**Chlorocebus sabaeus Adenylosuccinate synthetase isozyme 2 (ADSS) [A0A0D9RAC2]**

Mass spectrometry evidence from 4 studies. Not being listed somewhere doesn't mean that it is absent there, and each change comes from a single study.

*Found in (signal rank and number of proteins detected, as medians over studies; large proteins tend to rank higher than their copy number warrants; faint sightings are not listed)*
- COS-7 cells	no. 1200 of 7900 (1 study)
- Vero E6 cells	no. 2100 of 6100 (1 study)
- Vero E6 cells (Chlorocebus sabaeus with Severe acute respiratory syndrome coronavirus 2)	no. 2000 of 4400 (3 studies)